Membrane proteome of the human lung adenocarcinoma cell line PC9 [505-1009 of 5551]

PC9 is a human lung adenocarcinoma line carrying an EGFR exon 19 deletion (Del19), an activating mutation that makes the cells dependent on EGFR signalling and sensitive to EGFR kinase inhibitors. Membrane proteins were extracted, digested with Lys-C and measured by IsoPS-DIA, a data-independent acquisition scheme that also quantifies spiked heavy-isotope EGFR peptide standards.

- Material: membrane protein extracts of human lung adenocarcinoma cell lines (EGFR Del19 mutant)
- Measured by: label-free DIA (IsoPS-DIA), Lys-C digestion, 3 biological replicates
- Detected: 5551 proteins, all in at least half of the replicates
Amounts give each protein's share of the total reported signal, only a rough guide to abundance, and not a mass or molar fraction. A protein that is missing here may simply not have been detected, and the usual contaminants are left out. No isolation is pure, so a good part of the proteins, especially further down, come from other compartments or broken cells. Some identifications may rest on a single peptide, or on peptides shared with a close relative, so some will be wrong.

505. B4GALT1 — 0.034%, known location: Golgi and cell membrane
506. CD109 — 0.034%, known location: cell membrane
507. RPL34 — 0.034%, known location: cytoplasm and cytosol
508. MRPS5 — 0.034%, known location: mitochondrion
509. LAMB1 — 0.034%, known location: secreted and extracellular space
510. PDHA1 — 0.034%, known location: mitochondrion
511. TMEM50A — 0.034%, known location: membrane
512. ERMP1 — 0.034%, known location: endoplasmic reticulum
513. UBTD1 — 0.034%
514. ALG1 — 0.033%, known location: endoplasmic reticulum
515. SHMT2 — 0.033%, known location: mitochondrion and cytoplasm
516. PTK7 — 0.033%, known location: membrane and cell junction
517. ABCC3 — 0.033%, known location: basolateral cell membrane and basal cell membrane
518. DLAT — 0.033%, known location: mitochondrion
519. SEC11A — 0.033%, known location: endoplasmic reticulum
520. CHIC2 — 0.033%, known location: cell membrane and cytoplasmic vesicle
521. CCT2 — 0.033%, known location: cytoplasm
522. STX3 — 0.033%, known location: apical cell membrane and nucleus
523. NDUFA3 — 0.033%, known location: mitochondrion
524. DPM1 — 0.033%, known location: endoplasmic reticulum
525. TERF2 — 0.033%, known location: nucleus and chromosome
526. AIFM1 — 0.033%, known location: mitochondrion and cytoplasm
527. CNNM4 — 0.033%, known location: cell membrane
528. MAGT1 — 0.033%, known location: cell membrane and endoplasmic reticulum
529. CCT7 — 0.033%, known location: cytoplasm
530. YWHAZ — 0.033%, known location: cytoplasm and melanosome
531. KIAA0319L — 0.033%, known location: cytoplasmic granule membrane and Golgi
532. NDUFB10 — 0.032%, known location: mitochondrion
533. TMEM14C — 0.032%, known location: mitochondrion
534. MMP2 — 0.032%, known location: secreted and extracellular space
535. CAPNS1 — 0.032%, known location: cytoplasm and cell membrane
536. GNA11 — 0.032%, known location: cell membrane and cytoplasm
537. UBIAD1 — 0.032%, known location: endoplasmic reticulum and Golgi
538. TMEM87A — 0.032%, known location: cell membrane and Golgi
539. LPCAT1 — 0.032%, known location: endoplasmic reticulum and Golgi
540. RAB21 — 0.032%, known location: endoplasmic reticulum and Golgi
541. GPD2 — 0.032%, known location: mitochondrion
542. LGALS8 — 0.032%, known location: cytoplasmic vesicle and cytoplasm
543. ARL1 — 0.032%, known location: Golgi and membrane
544. GFM1 — 0.032%, known location: mitochondrion
545. CDS1 — 0.031%, known location: endoplasmic reticulum
546. RAP1A — 0.031%, known location: cell membrane and cytoplasm
547. AGPS — 0.031%, known location: peroxisome
548. PRDX3 — 0.031%, known location: mitochondrion and cytoplasm
549. RAB32 — 0.031%, known location: mitochondrion and cytoplasmic vesicle
550. GOLM2 — 0.031%, known location: membrane
551. LRRC8D — 0.031%, known location: cell membrane and endoplasmic reticulum
552. ARL6IP5 — 0.031%, known location: endoplasmic reticulum and cell membrane
553. WLS — 0.031%, known location: Golgi and cytoplasmic vesicle membrane
554. TRAP1 — 0.031%, known location: mitochondrion
555. EMC7 — 0.031%, known location: endoplasmic reticulum
556. EXT2 — 0.031%, known location: Golgi and endoplasmic reticulum
557. SPTBN1 — 0.03%, known location: cytoplasm and cytoskeleton
558. FXYD3 — 0.03%, known location: cell membrane
559. MET — 0.03%, known location: membrane and secreted
560. OSBPL8 — 0.03%, known location: endoplasmic reticulum and nucleus
561. ACAD9 — 0.03%, known location: mitochondrion
562. RHOA — 0.03%, known location: cell membrane and cytoplasm
563. ALDH18A1 — 0.03%, known location: mitochondrion
564. MRPL44 — 0.03%, known location: mitochondrion
565. MFN2 — 0.03%, known location: mitochondrion
566. DHCR7 — 0.03%, known location: endoplasmic reticulum
567. ATP6V0D1 — 0.03%, known location: membrane and lysosome
568. SLMAP — 0.03%, known location: cell membrane and sarcolemma
569. SF3B1 — 0.029%, known location: nucleus
570. NDUFAF4 — 0.029%, known location: mitochondrion and membrane
571. CTNNB1 — 0.029%, known location: cytoplasm and nucleus
572. AGTRAP — 0.029%, known location: endoplasmic reticulum and Golgi
573. PRDX5 — 0.029%, known location: mitochondrion and cytoplasm
574. C1GALT1C1 — 0.029%, known location: membrane
575. GNB2 — 0.029%, known location: cytoplasm and perinuclear region
576. MIA3 — 0.029%, known location: endoplasmic reticulum
577. OSTC — 0.029%, known location: endoplasmic reticulum and membrane
578. HACD2 — 0.029%, known location: endoplasmic reticulum
579. H2AC11/H2AC7/H2AC12/… — 0.029%, known location: nucleus and chromosome
580. FAM3C — 0.028%, known location: secreted and cytoplasmic vesicle
581. RAB12 — 0.028%, known location: recycling endosome membrane and lysosome
582. PPIF — 0.028%, known location: mitochondrion
583. PYCR2 — 0.028%, known location: cytoplasm and mitochondrion
584. RPL5 — 0.028%, known location: cytoplasm and nucleus
585. ATP8B2 — 0.028%, known location: cell membrane and endoplasmic reticulum
586. TM9SF2 — 0.028%, known location: endosome membrane and Golgi
587. RPL17 — 0.028%, known location: cytoplasm
588. DHX9 — 0.028%, known location: nucleus and nucleoplasm
589. S100A14 — 0.028%, known location: cytoplasm
590. MRPL45 — 0.028%, known location: mitochondrion
591. MYBBP1A — 0.028%, known location: cytoplasm and nucleus
592. MRPL20 — 0.028%, known location: mitochondrion
593. TMEM109 — 0.028%, known location: nucleus and endoplasmic reticulum
594. RPL30 — 0.028%, known location: cytoplasm
595. AKR1B1 — 0.028%, known location: cytoplasm
596. LDAF1 — 0.028%, known location: endoplasmic reticulum and lipid droplet
597. CCT5 — 0.028%, known location: cytoplasm and cytoskeleton
598. FSCN1 — 0.028%, known location: cytoplasm and cytosol
599. MRPL37 — 0.027%, known location: mitochondrion
600. GPRC5A — 0.027%, known location: cell membrane and cytoplasmic vesicle membrane
601. PTPRG — 0.027%, known location: membrane
602. HNRNPA2B1 — 0.027%, known location: nucleus and nucleoplasm
603. HADHB — 0.027%, known location: mitochondrion and endoplasmic reticulum
604. ANO10 — 0.027%, known location: cell membrane
605. ACTR2 — 0.027%, known location: cytoplasm and cytoskeleton
606. TMEM259 — 0.027%, known location: endoplasmic reticulum
607. SYPL1 — 0.027%, known location: cytoplasmic vesicle membrane and melanosome
608. STN1 — 0.027%, known location: nucleus and chromosome
609. PCYOX1 — 0.027%, known location: lysosome
610. CERS2 — 0.027%, known location: endoplasmic reticulum
611. HMOX2 — 0.027%, known location: microsome membrane and endoplasmic reticulum
612. MVP — 0.027%, known location: cytoplasm and nucleus
613. COX7A2L — 0.026%, known location: mitochondrion
614. TMEM97 — 0.026%, known location: rough endoplasmic reticulum membrane and nucleus
615. KRT19 — 0.026%
616. TM9SF1 — 0.026%, known location: lysosome and cytoplasmic vesicle
617. GOT2 — 0.026%, known location: mitochondrion and cell membrane
618. WFS1 — 0.026%, known location: endoplasmic reticulum and cytoplasmic vesicle
619. PON2 — 0.026%, known location: membrane
620. DLD — 0.026%, known location: mitochondrion and nucleus
621. ARF6 — 0.026%, known location: cytoplasm and cytosol
622. HYOU1 — 0.026%, known location: endoplasmic reticulum
623. ACSL5 — 0.026%, known location: mitochondrion and endoplasmic reticulum
624. ACSL1 — 0.026%, known location: mitochondrion and peroxisome
625. ACADVL — 0.026%, known location: mitochondrion
626. DNAJC10 — 0.026%, known location: endoplasmic reticulum
627. STIM1 — 0.026%, known location: cell membrane and endoplasmic reticulum
628. IARS2 — 0.026%, known location: mitochondrion
629. TMED2 — 0.026%, known location: cytoplasmic vesicle membrane and cytoplasmic vesicle
630. NUCB1 — 0.026%, known location: Golgi and cytoplasm
631. RPS2 — 0.026%, known location: cytoplasm and nucleus
632. RPL29 — 0.025%, known location: cytoplasm
633. FUNDC2 — 0.025%, known location: mitochondrion and nucleus
634. SLC41A3 — 0.025%, known location: mitochondrion
635. BSG — 0.025%, known location: melanosome and cell membrane
636. EMC4 — 0.025%, known location: endoplasmic reticulum
637. SAR1A — 0.025%, known location: endoplasmic reticulum and Golgi
638. RPL18A — 0.025%, known location: cytoplasm
639. GLS — 0.025%, known location: mitochondrion and cytoplasm
640. PIGU — 0.025%, known location: endoplasmic reticulum
641. SLC4A7 — 0.025%, known location: basolateral cell membrane and apical cell membrane
642. CKLF — 0.025%, known location: secreted and membrane
643. CAV2 — 0.025%, known location: nucleus and cytoplasm
644. NDC1 — 0.025%, known location: nucleus and nuclear pore complex
645. ERP44 — 0.025%, known location: endoplasmic reticulum
646. MRPS34 — 0.025%, known location: mitochondrion
647. PSAP — 0.025%, known location: lysosome and secreted
648. SLC25A12 — 0.025%, known location: mitochondrion
649. LGALS1 — 0.025%, known location: secreted and extracellular space
650. NUP133 — 0.025%, known location: nucleus and nuclear pore complex
651. EEF1D — 0.025%, known location: nucleus
652. SLC23A2 — 0.025%, known location: cell membrane
653. GNL3 — 0.025%, known location: nucleus and nucleolus
654. CEMIP2 — 0.024%, known location: cell membrane
655. U2AF1 — 0.024%, known location: nucleus
656. RRAS2 — 0.024%, known location: cell membrane and Golgi
657. CADPS2 — 0.024%, known location: cytoplasmic vesicle membrane and synapse
658. DSP — 0.024%, known location: cell junction and desmosome
659. ANKLE2 — 0.024%, known location: endoplasmic reticulum
660. MTCH2 — 0.024%, known location: mitochondrion
661. FAF2 — 0.024%, known location: cytoplasm and lipid droplet
662. RDX — 0.024%, known location: cell membrane and cytoplasm
663. ILF3 — 0.024%, known location: nucleus and nucleolus
664. NECTIN2 — 0.024%, known location: cell membrane
665. MAIP1 — 0.024%, known location: mitochondrion
666. BPNT2 — 0.024%, known location: Golgi
667. C1GALT1 — 0.024%, known location: membrane
668. STX12 — 0.023%, known location: endosome membrane and Golgi
669. CYP4F11 — 0.023%, known location: endoplasmic reticulum and microsome membrane
670. CCT6B — 0.023%, known location: cytoplasm
671. ADGRE5 — 0.023%, known location: cell membrane and secreted
672. IDH3B — 0.023%, known location: mitochondrion
673. COPA — 0.023%, known location: cytoplasm and Golgi
674. RHOT2 — 0.023%, known location: mitochondrion
675. PCBP2 — 0.023%, known location: nucleus and cytoplasm
676. MGAT1 — 0.023%, known location: Golgi and cytoplasm
677. ADCY7 — 0.023%, known location: membrane
678. TKT — 0.023%
679. VAMP8 — 0.023%, known location: lysosome and early endosome membrane
680. RTN4 — 0.023%, known location: endoplasmic reticulum and cell membrane
681. ABCC4 — 0.023%, known location: basolateral cell membrane and apical cell membrane
682. SLC4A2 — 0.023%, known location: apical cell membrane and basolateral cell membrane
683. CYRIB — 0.023%, known location: membrane and mitochondrion
684. CLDN1 — 0.023%, known location: cell junction and tight junction
685. IGF2R — 0.023%, known location: Golgi and endosome membrane
686. SMIM20 — 0.023%, known location: mitochondrion and secreted
687. RRBP1 — 0.023%, known location: endoplasmic reticulum
688. DARS2 — 0.023%, known location: mitochondrion
689. MYO6 — 0.023%, known location: Golgi and nucleus
690. DNAJC11 — 0.022%, known location: mitochondrion
691. DDX46 — 0.022%, known location: nucleus and cajal body
692. SUCLG1 — 0.022%, known location: mitochondrion
693. STXBP3 — 0.022%, known location: cytoplasm and cytosol
694. DNAJC19 — 0.022%, known location: mitochondrion
695. SCD — 0.022%, known location: endoplasmic reticulum
696. MRPS22 — 0.022%, known location: mitochondrion
697. SLC44A1 — 0.022%, known location: cell membrane and mitochondrion
698. RPS17 — 0.022%, known location: cytoplasm and nucleus
699. UFL1 — 0.022%, known location: endoplasmic reticulum and cytoplasm
700. PEX3 — 0.022%, known location: peroxisome
701. GNB3 — 0.022%
702. DDX39A — 0.022%, known location: nucleus and cytoplasm
703. EIF4G1 — 0.022%, known location: cytoplasm and nucleus
704. GCDH — 0.022%, known location: mitochondrion
705. PPIC — 0.022%, known location: cytoplasm
706. KCNN4 — 0.022%, known location: cell membrane and cell projection
707. FKBP8 — 0.022%, known location: mitochondrion
708. SLC19A1 — 0.022%, known location: cell membrane and apical cell membrane
709. TUBA3C/TUBA3D — 0.022%, known location: cytoplasm and cytoskeleton
710. FIS1 — 0.022%, known location: mitochondrion and peroxisome
711. EBNA1BP2 — 0.022%, known location: nucleus and nucleolus
712. MFSD10 — 0.022%, known location: nucleus and cell membrane
713. BAIAP2L1 — 0.021%, known location: cytoplasm and cytoskeleton
714. FAM162A — 0.021%, known location: mitochondrion
715. RPL21 — 0.021%, known location: cytoplasm and cytosol
716. A1BG — 0.021%, known location: secreted
717. PPP2R5E — 0.021%, known location: cytoplasm
718. GOLGB1 — 0.021%, known location: Golgi
719. SLC26A2 — 0.021%, known location: cell membrane and apical cell membrane
720. DAAM1 — 0.021%, known location: cytoplasm and cytoskeleton
721. KPNB1 — 0.021%, known location: cytoplasm and nucleus
722. EMC3 — 0.021%, known location: endoplasmic reticulum
723. NDUFA10 — 0.021%, known location: mitochondrion
724. TMEM230 — 0.021%, known location: membrane and Golgi
725. PERP — 0.021%, known location: cell junction and desmosome
726. DTYMK — 0.021%
727. CLCC1 — 0.021%, known location: endoplasmic reticulum
728. UNC93B1 — 0.021%, known location: endoplasmic reticulum and endosome
729. MELTF — 0.021%, known location: cell membrane
730. HLA-H — 0.021%, known location: cell membrane
731. ABHD12 — 0.021%, known location: endoplasmic reticulum
732. SCAMP1 — 0.021%, known location: Golgi and recycling endosome membrane
733. GALNT3 — 0.021%, known location: Golgi
734. PTPRA — 0.021%, known location: cell membrane and cell junction
735. CYB5R1 — 0.021%, known location: membrane
736. TMEM167B — 0.021%, known location: Golgi
737. SUCLA2 — 0.021%, known location: mitochondrion
738. CYB561 — 0.021%, known location: cytoplasmic vesicle and secretory vesicle
739. ERP29 — 0.021%, known location: endoplasmic reticulum and melanosome
740. CCT8 — 0.021%, known location: cytoplasm and cytoskeleton
741. EHD1 — 0.02%, known location: recycling endosome membrane and early endosome membrane
742. TMED4 — 0.02%, known location: endoplasmic reticulum
743. DDX21 — 0.02%, known location: nucleus and nucleolus
744. CYSRT1 — 0.02%, known location: cornified envelope
745. LRRC57 — 0.02%, known location: membrane
746. UBXN4 — 0.02%, known location: endoplasmic reticulum and nucleus
747. BCS1L — 0.02%, known location: mitochondrion
748. PGK1 — 0.02%, known location: cytoplasm and cytosol
749. RPS14 — 0.02%, known location: cytoplasm and nucleus
750. VRK2 — 0.02%, known location: cytoplasm and endoplasmic reticulum
751. GNB4 — 0.02%
752. DHRS3 — 0.02%, known location: membrane
753. RPS24 — 0.02%, known location: cytoplasm and nucleus
754. DNAJC5 — 0.02%, known location: cytoplasm and cytosol
755. TM7SF3 — 0.02%, known location: cell membrane
756. LRRC8C — 0.02%, known location: cell membrane and endoplasmic reticulum
757. AGPAT3 — 0.02%, known location: endoplasmic reticulum and nucleus
758. RPS15A — 0.02%, known location: cytoplasm and nucleus
759. XPO1 — 0.02%, known location: cytoplasm and nucleus
760. RPS13 — 0.02%, known location: cytoplasm and nucleus
761. ALG2 — 0.02%, known location: endoplasmic reticulum
762. IGSF3 — 0.02%, known location: membrane
763. GPAT3 — 0.02%, known location: endoplasmic reticulum
764. SLC20A1 — 0.02%, known location: cell membrane
765. AP2M1 — 0.02%, known location: cell membrane and membrane
766. TRMT10C — 0.02%, known location: mitochondrion
767. COX20 — 0.02%, known location: mitochondrion
768. EZR — 0.02%, known location: apical cell membrane and cell projection
769. BAIAP2 — 0.02%, known location: cytoplasm and membrane
770. HSDL2 — 0.019%, known location: peroxisome and mitochondrion
771. PNPT1 — 0.019%, known location: cytoplasm and mitochondrion
772. DAP3 — 0.019%, known location: mitochondrion
773. RPL10 — 0.019%, known location: cytoplasm
774. IKBIP — 0.019%, known location: endoplasmic reticulum
775. PIGG — 0.019%, known location: endoplasmic reticulum
776. LMNB1 — 0.019%, known location: nucleus
777. MTARC2 — 0.019%, known location: mitochondrion and peroxisome
778. SNRPA1 — 0.019%, known location: nucleus
779. SLC2A8 — 0.019%, known location: cell membrane and cytoplasmic vesicle membrane
780. SLC35F2 — 0.019%, known location: membrane
781. HNRNPA1 — 0.019%, known location: nucleus and cytoplasm
782. SGPP1 — 0.019%, known location: endoplasmic reticulum and cell membrane
783. TMED7 — 0.019%, known location: endoplasmic reticulum and Golgi
784. MFN1 — 0.019%, known location: mitochondrion and cytoplasm
785. NCKAP1 — 0.019%, known location: cell membrane and cell projection
786. RAB5A — 0.019%, known location: cell membrane and early endosome membrane
787. CD58 — 0.019%, known location: cell membrane
788. IGF1R — 0.019%, known location: cell membrane
789. PDE8A — 0.019%
790. RCN1 — 0.019%, known location: endoplasmic reticulum
791. CANT1 — 0.019%, known location: endoplasmic reticulum and Golgi
792. MARK3 — 0.019%, known location: cell membrane and cell projection
793. SVIP — 0.019%, known location: membrane and smooth endoplasmic reticulum membrane
794. IARS1 — 0.019%, known location: cytoplasm and cytosol
795. SLC38A2 — 0.019%, known location: cell membrane
796. COX8A — 0.019%, known location: mitochondrion
797. BAG2 — 0.019%
798. GOSR2 — 0.019%, known location: Golgi and endoplasmic reticulum
799. EBP — 0.019%, known location: endoplasmic reticulum and nucleus
800. PIGS — 0.019%, known location: endoplasmic reticulum
801. PSMC5 — 0.019%, known location: cytoplasm and nucleus
802. MAVS — 0.018%, known location: mitochondrion and peroxisome
803. NDUFC2 — 0.018%, known location: mitochondrion
804. ERO1A — 0.018%, known location: endoplasmic reticulum and Golgi
805. SLC2A10 — 0.018%, known location: endomembrane system and cytoplasm
806. TSFM — 0.018%, known location: mitochondrion
807. GTPBP1 — 0.018%, known location: cytoplasm
808. HLA-C — 0.018%, known location: cell membrane and endoplasmic reticulum
809. LRRC8E — 0.018%, known location: cell membrane and endoplasmic reticulum
810. EPS8 — 0.018%, known location: cytoplasm and cell cortex
811. RMDN3 — 0.018%, known location: mitochondrion and cytoplasm
812. GCN1 — 0.018%, known location: cytoplasm
813. AHNAK2 — 0.018%, known location: nucleus
814. APP — 0.018%, known location: cell membrane and membrane
815. IQGAP3 — 0.018%
816. TIMM44 — 0.018%, known location: mitochondrion
817. PKP2 — 0.018%, known location: nucleus and cell junction
818. STEAP2 — 0.018%, known location: endosome membrane and cell membrane
819. KIR3DL1 — 0.018%, known location: cell membrane
820. LANCL1 — 0.018%, known location: cytoplasm and cell membrane
821. U2AF2 — 0.018%, known location: nucleus
822. MTHFD1L — 0.018%, known location: mitochondrion
823. KHDRBS1 — 0.018%, known location: nucleus and cytoplasm
824. RABAC1 — 0.018%, known location: cell membrane and cytoplasm
825. GLG1 — 0.018%, known location: Golgi and cytoplasm
826. NSF — 0.017%, known location: cytoplasm
827. HSD17B4 — 0.017%, known location: peroxisome
828. GNG12 — 0.017%, known location: cell membrane
829. PALS2 — 0.017%, known location: membrane
830. GET3 — 0.017%, known location: cytoplasm and endoplasmic reticulum
831. TEX264 — 0.017%, known location: endoplasmic reticulum and cytoplasmic vesicle
832. ERBB2 — 0.017%, known location: cell membrane and cell projection
833. FBL — 0.017%, known location: nucleus and nucleolus
834. NT5C3A — 0.017%, known location: cytoplasm and endoplasmic reticulum
835. SERBP1 — 0.017%, known location: cytoplasm and nucleus
836. ENO1 — 0.017%, known location: cytoplasm and cell membrane
837. SLC25A1 — 0.017%, known location: mitochondrion
838. HNRNPR — 0.017%, known location: nucleus and microsome
839. DENND11 — 0.017%
840. GOSR1 — 0.017%, known location: Golgi
841. SEPTIN9 — 0.017%, known location: cytoplasm and cytoskeleton
842. HP1BP3 — 0.017%, known location: nucleus and chromosome
843. TRIM28 — 0.017%, known location: nucleus
844. FAM20B — 0.017%, known location: Golgi
845. MPC2 — 0.017%, known location: mitochondrion
846. ANXA5 — 0.017%
847. PDCD6IP — 0.017%, known location: cytoplasm and cytosol
848. UBE2I — 0.017%, known location: nucleus and cytoplasm
849. NAT10 — 0.017%, known location: nucleus and nucleolus
850. TCP1 — 0.017%, known location: cytoplasm and cytosol
851. RPS26 — 0.017%, known location: cytoplasm and cytosol
852. FZD2 — 0.017%, known location: membrane and cell membrane
853. SLC43A3 — 0.017%, known location: basolateral cell membrane
854. COLGALT1 — 0.017%, known location: endoplasmic reticulum
855. ROR1 — 0.017%, known location: membrane and cell projection
856. SEC31A — 0.017%, known location: cytoplasm and cytoplasmic vesicle
857. NDUFA12 — 0.017%, known location: mitochondrion
858. CAND1 — 0.017%, known location: cytoplasm and nucleus
859. EPB41L2 — 0.016%, known location: cytoplasm and cytoskeleton
860. MXRA7 — 0.016%, known location: membrane
861. YARS2 — 0.016%, known location: mitochondrion
862. TMEM184C — 0.016%, known location: membrane
863. MTIF2 — 0.016%, known location: mitochondrion
864. CCDC134 — 0.016%, known location: endoplasmic reticulum and secreted
865. ATP2C1 — 0.016%, known location: Golgi
866. ELMOD2 — 0.016%
867. PTTG1IP — 0.016%, known location: membrane and cytoplasm
868. LPGAT1 — 0.016%, known location: endoplasmic reticulum
869. IL21 — 0.016%, known location: secreted
870. RPSA2/RPSA — 0.016%, known location: cell membrane and cytoplasm
871. SLC25A32 — 0.016%, known location: mitochondrion
872. HCCS — 0.016%, known location: mitochondrion and membrane
873. RHOG — 0.016%, known location: cell membrane
874. ACTBL2 — 0.016%, known location: cytoplasm and cytoskeleton
875. COA3 — 0.016%, known location: mitochondrion
876. CDK1 — 0.016%, known location: nucleus and cytoplasm
877. ABCB6 — 0.016%, known location: cell membrane and mitochondrion
878. PIKFYVE — 0.016%, known location: endosome membrane and early endosome membrane
879. STX8 — 0.016%, known location: membrane
880. PARP1 — 0.016%, known location: chromosome and nucleus
881. PDHX — 0.016%, known location: mitochondrion
882. GPR107 — 0.016%, known location: cell membrane and Golgi
883. ITM2C — 0.016%, known location: lysosome and cell membrane
884. ARPC4 — 0.016%, known location: cytoplasm and cytoskeleton
885. MCAT — 0.016%, known location: mitochondrion
886. THBS1 — 0.016%, known location: secreted and cell surface
887. PLXND1 — 0.016%, known location: cell membrane and cell projection
888. H2AX — 0.016%, known location: nucleus and chromosome
889. MARK2 — 0.016%, known location: cell membrane and cytoplasm
890. RUVBL1 — 0.016%, known location: nucleus and nucleoplasm
891. ACADM — 0.016%, known location: mitochondrion
892. RAB25 — 0.016%, known location: cell membrane and cytoplasmic vesicle
893. SEPTIN2 — 0.016%, known location: cytoplasm and cytoskeleton
894. CCPG1 — 0.015%, known location: cytoplasmic granule membrane
895. TGOLN2 — 0.015%, known location: cell membrane and Golgi
896. SND1 — 0.015%, known location: cytoplasm and nucleus
897. ABCF2 — 0.015%
898. ORMDL1 — 0.015%, known location: endoplasmic reticulum
899. ATP6AP1 — 0.015%, known location: endoplasmic reticulum and cytoplasmic vesicle
900. CDKAL1 — 0.015%, known location: endoplasmic reticulum
901. ILF2 — 0.015%, known location: nucleus and nucleolus
902. SLC9A1 — 0.015%, known location: cell membrane and basolateral cell membrane
903. PSMC2 — 0.015%, known location: cytoplasm
904. TNIP1 — 0.015%, known location: cytoplasm and nucleus
905. ENPP1 — 0.015%, known location: cell membrane and basolateral cell membrane
906. RAB5B — 0.015%, known location: cell membrane and early endosome membrane
907. REEP3 — 0.015%, known location: endoplasmic reticulum
908. NLRP5 — 0.015%, known location: cytoplasm and cytoplasmic vesicle
909. RFT1 — 0.015%, known location: endoplasmic reticulum
910. MACROH2A1 — 0.015%, known location: nucleus and chromosome
911. VPS35 — 0.015%, known location: cytoplasm and membrane
912. CYP20A1 — 0.015%, known location: membrane
913. TMEM87B — 0.015%, known location: Golgi
914. STX6 — 0.015%, known location: Golgi and recycling endosome membrane
915. SLC6A9 — 0.015%, known location: cell membrane
916. RGS20 — 0.015%, known location: membrane and nucleus
917. FAM241A — 0.015%, known location: membrane
918. RAB23 — 0.015%, known location: cell membrane and cytoplasm
919. MARCKS — 0.015%, known location: cell membrane and cytoplasm
920. SCO1 — 0.015%, known location: mitochondrion
921. CD164 — 0.015%, known location: lysosome and endosome membrane
922. SF3B2 — 0.015%, known location: nucleus
923. TMEM106B — 0.015%, known location: late endosome membrane and lysosome
924. PPP2R5D — 0.015%, known location: cytoplasm and nucleus
925. RNF139 — 0.015%, known location: endoplasmic reticulum
926. PRMT1 — 0.015%, known location: nucleus and nucleoplasm
927. ABCB7 — 0.015%, known location: mitochondrion
928. HS2ST1 — 0.015%, known location: Golgi
929. SEC22A — 0.015%, known location: endoplasmic reticulum
930. EPRS1 — 0.015%, known location: cytoplasm and cytosol
931. TMEM62 — 0.015%, known location: membrane
932. RACK1 — 0.015%, known location: cell membrane and cytoplasm
933. HNRNPC — 0.015%, known location: nucleus
934. GTF2I — 0.015%, known location: cytoplasm and nucleus
935. TIMMDC1 — 0.015%, known location: mitochondrion
936. DAGLB — 0.015%, known location: cell membrane
937. ZDHHC3 — 0.014%, known location: Golgi
938. XXYLT1 — 0.014%, known location: endoplasmic reticulum
939. FNDC3B — 0.014%, known location: membrane
940. TMEM63A — 0.014%, known location: lysosome and early endosome membrane
941. CHCHD3 — 0.014%, known location: mitochondrion and cytoplasm
942. BRIX1 — 0.014%, known location: nucleus and nucleolus
943. DOCK9 — 0.014%, known location: endomembrane system
944. VPS45 — 0.014%, known location: Golgi and endosome membrane
945. PIGO — 0.014%, known location: endoplasmic reticulum
946. CD320 — 0.014%, known location: cell membrane
947. ACAT1 — 0.014%, known location: mitochondrion
948. SYS1 — 0.014%, known location: Golgi
949. DBN1 — 0.014%, known location: cytoplasm and cell projection
950. NOP56 — 0.014%, known location: nucleus and nucleolus
951. MICOS10 — 0.014%, known location: mitochondrion
952. PNKD — 0.014%, known location: cell membrane and mitochondrion
953. RPLP2 — 0.014%
954. RPL38 — 0.014%, known location: cytoplasm
955. HSPB1 — 0.014%, known location: cytoplasm and nucleus
956. PAM16 — 0.014%, known location: mitochondrion
957. TOR4A — 0.014%, known location: membrane
958. EFNB1 — 0.014%, known location: cell membrane and membrane raft
959. ABCD1 — 0.014%, known location: peroxisome and mitochondrion
960. PFKP — 0.014%, known location: cytoplasm
961. DECR1 — 0.014%, known location: mitochondrion
962. RPL31 — 0.014%, known location: cytoplasm
963. NUP155 — 0.014%, known location: nucleus and nuclear pore complex
964. PABPC1 — 0.014%, known location: cytoplasm and stress granule
965. NCSTN — 0.014%, known location: membrane and cytoplasmic vesicle membrane
966. RUSF1 — 0.014%, known location: membrane
967. CLPX — 0.014%, known location: mitochondrion
968. ANXA4 — 0.014%, known location: zymogen granule membrane
969. EIF5A/EIF5A2 — 0.014%, known location: cytoplasm and nucleus
970. ANO1 — 0.014%, known location: apical cell membrane and presynapse
971. MRPL15 — 0.014%, known location: mitochondrion
972. ZDHHC13 — 0.014%, known location: Golgi and cytoplasmic vesicle membrane
973. ALDH7A1 — 0.014%, known location: cytoplasm and cytosol
974. SLC44A2 — 0.014%, known location: cell membrane and mitochondrion
975. RANGAP1 — 0.014%, known location: cytoplasm and nucleus
976. DECR2 — 0.014%, known location: peroxisome
977. EPB41L5 — 0.014%, known location: cytoplasm and cell junction
978. NOTCH2 — 0.014%, known location: cell membrane and nucleus
979. GALNT12 — 0.014%, known location: Golgi
980. CPNE3 — 0.014%, known location: nucleus and cytoplasm
981. MAGED2 — 0.014%
982. SLC9A7 — 0.014%, known location: Golgi and recycling endosome membrane
983. MTHFD1 — 0.014%, known location: cytoplasm
984. DHX30 — 0.014%, known location: cytoplasm and mitochondrion
985. ICMT — 0.014%, known location: endoplasmic reticulum
986. CYP51A1 — 0.014%, known location: endoplasmic reticulum and microsome membrane
987. PPP2R1A — 0.014%, known location: cytoplasm and nucleus
988. TMEM205 — 0.014%, known location: membrane
989. FRS2 — 0.014%, known location: endomembrane system
990. UFSP2 — 0.014%, known location: endoplasmic reticulum and cytoplasm
991. COMT — 0.014%, known location: cytoplasm and cell membrane
992. HIGD1A — 0.013%, known location: mitochondrion
993. TFAM — 0.013%, known location: mitochondrion
994. TMEM192 — 0.013%, known location: lysosome and late endosome
995. RAB38 — 0.013%, known location: cell membrane and melanosome
996. CCDC51 — 0.013%, known location: mitochondrion
997. MRPS7 — 0.013%, known location: mitochondrion
998. MRPL43 — 0.013%, known location: mitochondrion
999. SEC61A1 — 0.013%, known location: endoplasmic reticulum
1000. IDH2 — 0.013%, known location: mitochondrion
1001. ANKFY1 — 0.013%, known location: cytoplasm and endosome membrane
1002. CMSS1 — 0.013%
1003. UGGT1 — 0.013%, known location: endoplasmic reticulum
1004. PEX16 — 0.013%, known location: peroxisome
1005. SLC25A22 — 0.013%, known location: mitochondrion
1006. NDST1 — 0.013%, known location: Golgi
1007. ATIC — 0.013%, known location: cytoplasm and cytosol
1008. BNIP1 — 0.013%, known location: endoplasmic reticulum and mitochondrion
1009. PLD2 — 0.013%, known location: cell membrane